Uncharacterized leucine-rich repeat-containing protein C926.06c (SPAC926.06c) in Schizosaccharomyces pombe [Q9UUG2]

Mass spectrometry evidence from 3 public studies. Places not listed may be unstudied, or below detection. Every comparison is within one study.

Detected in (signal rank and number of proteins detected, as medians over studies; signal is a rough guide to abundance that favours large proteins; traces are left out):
- cultured cells  #2500 of 3600 (1 study)

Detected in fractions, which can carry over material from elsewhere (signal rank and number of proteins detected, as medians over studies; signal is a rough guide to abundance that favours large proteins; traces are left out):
- cultured cells, culture medium  #91 of 2800 (1 study)

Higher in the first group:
- phosphate-free medium for 8 h vs before starvation, in Schizosaccharomyces pombe whole-cell lysates: 1.3x
- phosphate-free medium for 12 h vs before starvation, in Schizosaccharomyces pombe whole-cell lysates: 1.5x
- phosphate-free medium for 24 h vs before starvation, in Schizosaccharomyces pombe whole-cell lysates: 1.6x